## ELMO1 (Engulfment and cell motility 1) in Sus scrofa

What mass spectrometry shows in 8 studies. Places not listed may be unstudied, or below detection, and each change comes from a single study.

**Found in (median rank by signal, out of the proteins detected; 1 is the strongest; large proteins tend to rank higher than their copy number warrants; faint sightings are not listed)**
- heart; rank 590 of 2400 (1 study)
- peripheral blood mononuclear cells; rank 780 of 2800 (1 study)
- lung; rank 1300 of 6100 (1 study)
- lung lower lobe; rank 1100 of 3200 (1 study)
- airway leukocytes; rank 980 of 2400 (1 study)
- lung upper lobe; rank 1100 of 2900 (1 study)
- caudate nucleus; rank 2300 of 5100 (1 study)
- cerebral cortex; rank 2500 of 4600 (1 study)
- pituitary gland; rank 3500 of 6400 (1 study)
- right atrium; rank 3500 of 5200 (1 study)
- left ventricle; rank 3500 of 5000 (1 study)